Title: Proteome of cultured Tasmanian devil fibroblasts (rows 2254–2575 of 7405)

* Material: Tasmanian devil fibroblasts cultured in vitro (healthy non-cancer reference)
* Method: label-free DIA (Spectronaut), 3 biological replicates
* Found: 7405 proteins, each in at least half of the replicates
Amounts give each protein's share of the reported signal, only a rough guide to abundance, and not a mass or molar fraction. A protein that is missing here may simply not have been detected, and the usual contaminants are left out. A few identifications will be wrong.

2254. MYO1B – Myosin IB; 38 ppm
2255. RPS6KA3 – Ribosomal protein S6 kinase; 38 ppm
2256. C11orf54 – Chromosome 11 open reading frame 54; 38 ppm
2257. SMARCA4 – SWI/SNF related, matrix associated, actin dependent regulator of chromatin, subfamily a, member 4; 38 ppm
2258. ADD3 – Adducin 3; 38 ppm
2259. NHLRC3 – NHL repeat containing 3; 38 ppm
2260. FKBP5 – peptidylprolyl isomerase; 38 ppm
2261. PIGS – Phosphatidylinositol glycan anchor biosynthesis class S; 38 ppm
2262. MSRA – peptide-methionine (S)-S-oxide reductase; 38 ppm
2263. LXN – Latexin; 38 ppm
2264. FADD – FAS-associated death domain protein; 38 ppm
2265. CUL1 – Cullin 1; 38 ppm
2266. RANBP3 – NADH dehydrogenase [ubiquinone] 1 alpha subcomplex subunit 11; 38 ppm
2267. MMP15 – Matrix metallopeptidase 15; 38 ppm
2268. SETD3 – protein-histidine N-methyltransferase; 38 ppm
2269. GOLGA5 – Golgin subfamily A member 5; 38 ppm
2270. ACAD8 – Acyl-CoA dehydrogenase family member 8; 38 ppm
2271. PRKAG2 – Protein kinase AMP-activated non-catalytic subunit gamma 2; 38 ppm
2272. PDXK – Pyridoxal kinase; 38 ppm
2273. TCIRG1 – V-type proton ATPase subunit a; 38 ppm
2274. MTREX – Mtr4 exosome RNA helicase; 38 ppm
2275. SRXN1 – sulfiredoxin; 38 ppm
2276. MRPL47 – Large ribosomal subunit protein uL29m; 38 ppm
2277. COPS5 – COP9 signalosome subunit 5; 38 ppm
2278. CAMK1D – Calcium/calmodulin dependent protein kinase ID; 38 ppm
2279. TRAPPC1 – Trafficking protein particle complex subunit; 38 ppm
2280. NCAPD2 – Condensin complex subunit 1; 37 ppm
2281. AFDN – Afadin, adherens junction formation factor; 37 ppm
2282. UGGT2 – UDP-glucose glycoprotein glucosyltransferase 2; 37 ppm
2283. SRRM2 – Spt5 C-terminal domain-containing protein; 37 ppm
2284. PTPN12 – protein-tyrosine-phosphatase; 37 ppm
2285. PRXL2B – Peroxiredoxin like 2B; 37 ppm
2286. NUP58 – Nucleoporin 58; 37 ppm
2287. RBP1 – Retinol binding protein 1; 37 ppm
2288. SMC3 – Structural maintenance of chromosomes protein; 37 ppm
2289. QSOX2 – Sulfhydryl oxidase; 37 ppm
2290. EBNA1BP2 – EBNA1 binding protein 2; 37 ppm
2291. NOTCH2 – Notch receptor 2; 37 ppm
2292. FNTB – Protein farnesyltransferase subunit beta; 37 ppm
2293. GSTT2B – glutathione transferase; 37 ppm
2294. LOC100929908 – Ig-like domain-containing protein; 37 ppm
2295. ARIH1 – RBR-type E3 ubiquitin transferase; 37 ppm
2296. POLR1C – DNA-directed RNA polymerases I and III subunit RPAC1; 37 ppm
2297. XPO7 – Exportin 7; 37 ppm
2298. CDH13 – Cadherin 13; 37 ppm
2299. RNGTT – mRNA-capping enzyme; 37 ppm
2300. APEH – Acylamino-acid-releasing enzyme; 37 ppm
2301. PRPF4 – Pre-mRNA processing factor 4; 37 ppm
2302. G3WL18 – protein disulfide-isomerase; 37 ppm
2303. GOLGA3 – Golgin A3; 37 ppm
2304. MAP7D1 – MAP7 domain containing 1; 37 ppm
2305. HEATR1 – HEAT repeat-containing protein 1; 37 ppm
2306. CFAP20 – Cilia and flagella associated protein 20; 37 ppm
2307. FARP2 – FERM, ARH/RhoGEF and pleckstrin domain protein 2; 37 ppm
2308. SERPINB2 – Serpin family B member 2; 37 ppm
2309. IVNS1ABP – Influenza virus NS1A binding protein; 37 ppm
2310. NRBP1 – Nuclear receptor binding protein 1; 37 ppm
2311. DDX43 – RNA helicase; 37 ppm
2312. CUL4B – Cullin family profile domain-containing protein; 37 ppm
2313. IWS1 – Interacts with SUPT6H, CTD assembly factor 1; 37 ppm
2314. GIPC1 – GIPC PDZ domain containing family member 1; 37 ppm
2315. MARK3 – non-specific serine/threonine protein kinase; 37 ppm
2316. LOC100927108 – NADP-dependent oxidoreductase domain-containing protein; 37 ppm
2317. ATP6V1D – V-type proton ATPase subunit D; 37 ppm
2318. PCYT2 – ethanolamine-phosphate cytidylyltransferase; 37 ppm
2319. CELF1 – CUGBP Elav-like family member 1; 37 ppm
2320. GTPBP1 – GTP binding protein 1; 36 ppm
2321. TMTC3 – dolichyl-phosphate-mannose--protein mannosyltransferase; 36 ppm
2322. TBP – TATA-box binding protein; 36 ppm
2323. XRCC5 – X-ray repair cross complementing 5; 36 ppm
2324. PDXDC1 – Pyridoxal dependent decarboxylase domain containing 1; 36 ppm
2325. MYO9B – Myosin IXB; 36 ppm
2326. SAE1 – SUMO1 activating enzyme subunit 1; 36 ppm
2327. FHIP2A – FHF complex subunit HOOK interacting protein 2A; 36 ppm
2328. RNASEH2A – Ribonuclease; 36 ppm
2329. SMARCE1 – SWI/SNF related, matrix associated, actin dependent regulator of chromatin, subfamily e, member 1; 36 ppm
2330. RBFOX2 – RNA binding protein fox-1 homolog 2; 36 ppm
2331. LOC100929393 – DJ-1/PfpI domain-containing protein; 36 ppm
2332. CNOT2 – NOT2/NOT3/NOT5 C-terminal domain-containing protein; 36 ppm
2333. DDX24 – ATP-dependent RNA helicase; 36 ppm
2334. SLC33A1 – Solute carrier family 33 member 1; 36 ppm
2335. TBL2 – Transducin beta like 2; 36 ppm
2336. CUL5 – Cullin 5; 36 ppm
2337. ARL14EP – ADP ribosylation factor like GTPase 14 effector protein; 36 ppm
2338. LOC105749401 – Ubiquitin-like protein 5; 36 ppm
2339. SDHB – Succinate dehydrogenase [ubiquinone] iron-sulfur subunit, mitochondrial; 36 ppm
2340. URB1 – URB1 ribosome biogenesis homolog; 36 ppm
2341. NDUFB5 – NADH dehydrogenase [ubiquinone] 1 beta subcomplex subunit 5, mitochondrial; 36 ppm
2342. WDR44 – WD repeat-containing protein 44; 36 ppm
2343. UQCC1 – Ubiquinol-cytochrome c reductase complex assembly factor 1; 36 ppm
2344. SKIC2 – Ski2 like RNA helicase; 36 ppm
2345. SRP9 – Signal recognition particle 9 kDa protein; 36 ppm
2346. CNOT3 – CCR4-NOT transcription complex subunit 3; 36 ppm
2347. HECTD1 – E3 ubiquitin-protein ligase; 36 ppm
2348. GLYR1 – Cytokine-like nuclear factor N-PAC; 36 ppm
2349. CHERP – Calcium homeostasis endoplasmic reticulum protein; 36 ppm
2350. ACTN2 – Actinin alpha 2; 36 ppm
2351. MRPL37 – Mitochondrial ribosomal protein L37; 36 ppm
2352. LYAR – Ly1 antibody reactive; 36 ppm
2353. RO60 – Ro60, Y RNA binding protein; 36 ppm
2354. UBA2 – SUMO-activating enzyme subunit 2; 36 ppm
2355. CIAO2A – Cytosolic iron-sulfur assembly component 2A; 36 ppm
2356. MINDY3 – Ubiquitin carboxyl-terminal hydrolase MINDY; 36 ppm
2357. SERPINF1 – Serpin family F member 1; 36 ppm
2358. NUP188 – Nucleoporin 188; 36 ppm
2359. DCLK2 – Doublecortin like kinase 2; 35 ppm
2360. WDR3 – WD repeat domain 3; 35 ppm
2361. SLIRP – SRA stem-loop interacting RNA binding protein; 35 ppm
2362. CTSF – Cathepsin F; 35 ppm
2363. MCCC1 – Methylcrotonyl-CoA carboxylase subunit 1; 35 ppm
2364. ATP23 – Mitochondrial inner membrane protease ATP23; 35 ppm
2365. MCM5 – DNA replication licensing factor MCM5; 35 ppm
2366. MYO1E – Myosin IE; 35 ppm
2367. B3GAT3 – Galactosylgalactosylxylosylprotein 3-beta-glucuronosyltransferase; 35 ppm
2368. RALB – RAS like proto-oncogene B; 35 ppm
2369. ALG3 – Dol-P-Man:Man(5)GlcNAc(2)-PP-Dol alpha-1,3-mannosyltransferase; 35 ppm
2370. ACADS – Acyl-CoA dehydrogenase short chain; 35 ppm
2371. BID – BH3-interacting domain death agonist; 35 ppm
2372. ASPM – Assembly factor for spindle microtubules; 35 ppm
2373. UTP4 – UTP4 small subunit processome component; 35 ppm
2374. FAS – Tumor necrosis factor receptor superfamily member 6; 35 ppm
2375. SQLE – Squalene monooxygenase; 35 ppm
2376. STARD5 – StAR related lipid transfer domain containing 5; 35 ppm
2377. STX4 – Syntaxin 4; 35 ppm
2378. LGALS8 – Galectin; 35 ppm
2379. ATG3 – Ubiquitin-like-conjugating enzyme ATG3; 35 ppm
2380. ISCU – Iron-sulfur cluster assembly enzyme; 35 ppm
2381. NAPG – NSF attachment protein gamma; 35 ppm
2382. SUN1 – Sad1 and UNC84 domain containing 1; 35 ppm
2383. ATP6V0D2 – V-type proton ATPase subunit; 35 ppm
2384. TRABD – TraB domain containing; 35 ppm
2385. EXOSC4 – Exosome component 4; 35 ppm
2386. PEX11B – Peroxisomal biogenesis factor 11 beta; 35 ppm
2387. EFHD1 – EF-hand domain-containing protein; 35 ppm
2388. ARHGEF6 – Rac/Cdc42 guanine nucleotide exchange factor 6; 35 ppm
2389. GPNMB – Glycoprotein nmb; 35 ppm
2390. ABI1 – Abl interactor 1; 35 ppm
2391. MAD2L1 – Mitotic arrest deficient 2 like 1; 35 ppm
2392. SLC25A40 – Mitochondrial glutathione transporter SLC25A40; 35 ppm
2393. PYM1 – PYM homolog 1, exon junction complex associated factor; 35 ppm
2394. CDK6 – Cyclin dependent kinase 6; 35 ppm
2395. NOL6 – Nucleolar protein 6; 35 ppm
2396. MEMO1 – Protein MEMO1; 35 ppm
2397. MRPL9 – Large ribosomal subunit protein bL9m; 35 ppm
2398. MCU – Calcium uniporter protein; 35 ppm
2399. A0A7N4PM80 – PWWP domain-containing protein; 35 ppm
2400. GUK1 – guanylate kinase; 35 ppm
2401. TSG101 – Tumor susceptibility 101; 35 ppm
2402. WDR5 – Uncharacterized protein; 35 ppm
2403. PRPF38A – Pre-mRNA-splicing factor 38B; 35 ppm
2404. INPPL1 – Phosphatidylinositol 3,4,5-trisphosphate 5-phosphatase 2; 35 ppm
2405. ITPRID2 – ITPR interacting domain containing 2; 35 ppm
2406. TTC26 – Intraflagellar transport protein 56; 35 ppm
2407. PCCA – Propionyl-CoA carboxylase alpha chain, mitochondrial; 35 ppm
2408. SLC7A11 – Solute carrier family 7 member 11; 35 ppm
2409. LOC100925668 – Vacuolar protein sorting-associated protein 28 homolog; 34 ppm
2410. GSS – Glutathione synthetase; 34 ppm
2411. ABHD16A – Abhydrolase domain containing 16A, phospholipase; 34 ppm
2412. SUPT4H1 – Transcription elongation factor SPT4; 34 ppm
2413. OXCT1 – Succinyl-CoA:3-ketoacid-coenzyme A transferase; 34 ppm
2414. MTHFD1L – formate--tetrahydrofolate ligase; 34 ppm
2415. ALG5 – dolichyl-phosphate beta-glucosyltransferase; 34 ppm
2416. YME1L1 – AAA+ ATPase domain-containing protein; 34 ppm
2417. OGA – O-GlcNAcase; 34 ppm
2418. SRP19 – Signal recognition particle 19 kDa protein; 34 ppm
2419. PROCR – Protein C receptor; 34 ppm
2420. P3H2 – procollagen-proline 3-dioxygenase; 34 ppm
2421. NCBP1 – Nuclear cap binding protein subunit 1; 34 ppm
2422. CBL – E3 ubiquitin-protein ligase CBL; 34 ppm
2423. CD2AP – CD2 associated protein; 34 ppm
2424. SNRPB2 – Small nuclear ribonucleoprotein polypeptide B2; 34 ppm
2425. WASHC4 – WASH complex subunit 4; 34 ppm
2426. FAM162A – Family with sequence similarity 162 member A; 34 ppm
2427. NUDT9 – Nudix hydrolase 9; 34 ppm
2428. MRPL23 – Mitochondrial ribosomal protein L23; 34 ppm
2429. ARRB1 – Arrestin beta 1; 34 ppm
2430. SPPL2A – Signal peptide peptidase like 2A; 34 ppm
2431. MRPL39 – TGS domain-containing protein; 34 ppm
2432. PPIG – Peptidylprolyl isomerase G; 34 ppm
2433. CLUH – Clustered mitochondria protein homolog; 34 ppm
2434. RABL6 – RAB, member RAS oncogene family like 6; 34 ppm
2435. PUM2 – Pumilio RNA binding family member 2; 34 ppm
2436. CPSF3 – Cleavage and polyadenylation specific factor 3; 34 ppm
2437. FABP3 – Cytosolic fatty-acid binding proteins domain-containing protein; 34 ppm
2438. TXNDC9 – Thioredoxin domain containing 9; 34 ppm
2439. SLC2A1 – Solute carrier family 2, facilitated glucose transporter member 1; 34 ppm
2440. CLASP1 – Cytoplasmic linker associated protein 1; 34 ppm
2441. GLRX5 – Glutaredoxin 5; 34 ppm
2442. TRIM26 – Tripartite motif containing 26; 34 ppm
2443. ARFIP2 – ADP ribosylation factor interacting protein 2; 34 ppm
2444. SNAP23 – Synaptosomal-associated protein; 34 ppm
2445. ABHD12 – Abhydrolase domain containing 12, lysophospholipase; 34 ppm
2446. CEMIP2 – Cell migration inducing hyaluronidase 2; 34 ppm
2447. ZBTB8OS – Protein archease; 34 ppm
2448. CNOT7 – poly(A)-specific ribonuclease; 34 ppm
2449. APPL1 – Adaptor protein, phosphotyrosine interacting with PH domain and leucine zipper 1; 34 ppm
2450. JPT1 – Jupiter microtubule associated homolog 1; 34 ppm
2451. CNOT10 – CCR4-NOT transcription complex subunit 10; 34 ppm
2452. HTATIP2 – HIV-1 Tat interactive protein 2; 34 ppm
2453. NAE1 – NEDD8-activating enzyme E1 regulatory subunit; 34 ppm
2454. COL12A1 – Collagen type XII alpha 1 chain; 34 ppm
2455. SMU1 – WD40 repeat-containing protein SMU1; 34 ppm
2456. MRPS34 – Mitochondrial ribosomal protein S34; 34 ppm
2457. MRE11 – Double-strand break repair protein; 34 ppm
2458. YES1 – Tyrosine-protein kinase; 34 ppm
2459. LRRFIP2 – LRR binding FLII interacting protein 2; 34 ppm
2460. GFPT2 – glutamine--fructose-6-phosphate transaminase (isomerizing); 33 ppm
2461. TFAM – HMG box domain-containing protein; 33 ppm
2462. GOLGB1 – Golgin B1; 33 ppm
2463. KPNA1 – Importin subunit alpha; 33 ppm
2464. CUL2 – Cullin 2; 33 ppm
2465. G3VB27 – Spliceosome-associated protein CWC15 homolog; 33 ppm
2466. LOC116419051 – Heat shock protein family A (Hsp70) member 2; 33 ppm
2467. STK3 – non-specific serine/threonine protein kinase; 33 ppm
2468. CGNL1 – Cingulin like 1; 33 ppm
2469. COPS6 – COP9 signalosome complex subunit 6; 33 ppm
2470. MAVS – Caspase recruitment domain-containing protein; 33 ppm
2471. GALNS – N-acetylgalactosamine-6-sulfatase; 33 ppm
2472. CHM – Uncharacterized protein; 33 ppm
2473. PSME4 – Proteasome activator subunit 4; 33 ppm
2474. WDR26 – WD repeat domain 26; 33 ppm
2475. DNAH1 – Dynein axonemal heavy chain 1; 33 ppm
2476. SHCBP1 – Right handed beta helix domain-containing protein; 33 ppm
2477. NEMF – Nuclear export mediator factor; 33 ppm
2478. STK26 – Serine/threonine kinase 26; 33 ppm
2479. SEC16A – Protein transport protein sec16; 33 ppm
2480. SLC9A1 – Sodium/hydrogen exchanger; 33 ppm
2481. YIPF3 – Yip1 domain family member 3; 33 ppm
2482. MRPL15 – Large ribosomal subunit protein uL15m; 33 ppm
2483. DNPEP – Aspartyl aminopeptidase; 33 ppm
2484. PLCB3 – 1-phosphatidylinositol 4,5-bisphosphate phosphodiesterase; 33 ppm
2485. STK25 – Serine/threonine kinase 25; 33 ppm
2486. TBC1D17 – TBC1 domain family member 17; 33 ppm
2487. RBM23 – RNA binding motif protein 23; 33 ppm
2488. ABI2 – Abl interactor 2; 33 ppm
2489. RPS6KA4 – non-specific serine/threonine protein kinase; 33 ppm
2490. VPS16 – Vacuolar protein sorting-associated protein 16 homolog; 33 ppm
2491. LARP1B – La ribonucleoprotein 1B; 33 ppm
2492. SELENOI – Selenoprotein I; 33 ppm
2493. ABHD11 – AB hydrolase-1 domain-containing protein; 33 ppm
2494. NUB1 – Negative regulator of ubiquitin like proteins 1; 33 ppm
2495. DPF2 – Double PHD fingers 2; 33 ppm
2496. FSTL1 – Follistatin like 1; 33 ppm
2497. FILIP1 – Filamin A interacting protein 1; 33 ppm
2498. ELAVL4 – ELAV-like protein; 33 ppm
2499. BROX – BRO1 domain-containing protein BROX; 33 ppm
2500. DST – SH3 domain-containing protein; 33 ppm
2501. LRRC40 – Leucine rich repeat containing 40; 33 ppm
2502. SMAD2 – Mothers against decapentaplegic homolog; 33 ppm
2503. PRRC2A – Proline rich coiled-coil 2A; 33 ppm
2504. UBE2R2 – UBC core domain-containing protein; 33 ppm
2505. WBP11 – WW domain binding protein 11; 33 ppm
2506. KIF23 – Kinesin-like protein; 33 ppm
2507. FIP1L1 – Pre-mRNA 3'-end-processing factor FIP1; 33 ppm
2508. SLC12A7 – Solute carrier family 12 member 7; 32 ppm
2509. HMGN3 – High mobility group nucleosomal binding domain 3; 32 ppm
2510. CARHSP1 – Calcium regulated heat stable protein 1; 32 ppm
2511. PNP – Purine nucleoside phosphorylase; 32 ppm
2512. CTNNBL1 – Catenin beta like 1; 32 ppm
2513. ATP6V1G2 – V-type proton ATPase subunit G; 32 ppm
2514. MORF4L1 – MRG domain-containing protein; 32 ppm
2515. RAB3D – Ras-related protein Rab-3; 32 ppm
2516. HSPA13 – Heat shock protein family A (Hsp70) member 13; 32 ppm
2517. COPS3 – COP9 signalosome subunit 3; 32 ppm
2518. NTMT1 – N-terminal Xaa-Pro-Lys N-methyltransferase 1; 32 ppm
2519. RRAGC – Ras-related GTP-binding protein; 32 ppm
2520. PBDC1 – Polysaccharide biosynthesis domain-containing protein; 32 ppm
2521. METTL9 – Methyltransferase like 9; 32 ppm
2522. GNA13 – G protein subunit alpha 13; 32 ppm
2523. HMOX2 – heme oxygenase (biliverdin-producing); 32 ppm
2524. SQOR – FAD/NAD(P)-binding domain-containing protein; 32 ppm
2525. GET1 – Guided entry of tail-anchored proteins factor 1; 32 ppm
2526. SRSF4 – Serine and arginine rich splicing factor 4; 32 ppm
2527. PDHX – Dihydrolipoamide acetyltransferase component of pyruvate dehydrogenase complex; 32 ppm
2528. UBE3C – HECT-type E3 ubiquitin transferase; 32 ppm
2529. PAWR – PRKC apoptosis WT1 regulator protein; 32 ppm
2530. SHC1 – SHC adaptor protein 1; 32 ppm
2531. PUS1 – Pseudouridine synthase 1; 32 ppm
2532. DAPK3 – Death associated protein kinase 3; 32 ppm
2533. RAP1A – small monomeric GTPase; 32 ppm
2534. LOC116423781 – C2H2 AKAP95-type domain-containing protein; 32 ppm
2535. TAF15 – TATA-box binding protein associated factor 15; 32 ppm
2536. PRKAR2A – Protein kinase cAMP-dependent type II regulatory subunit alpha; 32 ppm
2537. ARHGEF7 – Rho guanine nucleotide exchange factor 7; 32 ppm
2538. DPEP1 – Dipeptidase; 32 ppm
2539. SLC7A1 – Solute carrier family 7 member 1; 32 ppm
2540. CCDC93 – Coiled-coil domain-containing protein 93; 32 ppm
2541. RASA1 – RAS p21 protein activator 1; 32 ppm
2542. GDE1 – Glycerophosphodiester phosphodiesterase 1; 32 ppm
2543. SLC30A9 – Proton-coupled zinc antiporter SLC30A9, mitochondrial; 32 ppm
2544. MIX23 – Protein MIX23; 32 ppm
2545. LOC100932550 – ATP binding cassette subfamily B member 1; 32 ppm
2546. DDAH2 – dimethylargininase; 32 ppm
2547. ANKLE2 – Ankyrin repeat and LEM domain containing 2; 32 ppm
2548. STS – Steroid sulfatase; 32 ppm
2549. EPB41L3 – Erythrocyte membrane protein band 4.1 like 3; 32 ppm
2550. EXOSC2 – Ribosomal RNA-processing protein 4; 32 ppm
2551. RAB23 – RAB23, member RAS oncogene family; 31 ppm
2552. NUDT2 – Bis(5'-nucleosyl)-tetraphosphatase [asymmetrical]; 31 ppm
2553. A0A7N4NN40 – Rad60/SUMO-like domain-containing protein; 31 ppm
2554. CTPS2 – CTP synthase; 31 ppm
2555. MRPL11 – Mitochondrial ribosomal protein L11; 31 ppm
2556. RBM26 – RNA binding motif protein 26; 31 ppm
2557. DOCK5 – Dedicator of cytokinesis 5; 31 ppm
2558. IQGAP3 – IQ motif containing GTPase activating protein 3; 31 ppm
2559. EIF5A2 – Eukaryotic translation initiation factor 5A; 31 ppm
2560. MYL1 – Myosin light chain 1; 31 ppm
2561. DPP8 – Dipeptidyl peptidase 8; 31 ppm
2562. RPA2 – Replication protein A2; 31 ppm
2563. PPIL1 – Peptidyl-prolyl cis-trans isomerase; 31 ppm
2564. LGMN – Legumain; 31 ppm
2565. NDRG3 – NDRG family member 3; 31 ppm
2566. ASCC1 – Activating signal cointegrator 1 complex subunit 1; 31 ppm
2567. RAB4A – Ras-related protein Rab-4; 31 ppm
2568. VPS11 – Vacuolar protein sorting-associated protein 11 homolog; 31 ppm
2569. HDAC6 – UBP-type domain-containing protein; 31 ppm
2570. REEP3 – Receptor expression-enhancing protein; 31 ppm
2571. ARFGAP1 – ADP ribosylation factor GTPase activating protein 1; 31 ppm
2572. RBMS3 – RNA binding motif single stranded interacting protein 3; 31 ppm
2573. TIMM29 – Translocase of inner mitochondrial membrane 29; 31 ppm
2574. NDUFV2 – NADH:ubiquinone oxidoreductase core subunit V2; 31 ppm
2575. EXOC4 – Exocyst complex component Sec8; 31 ppm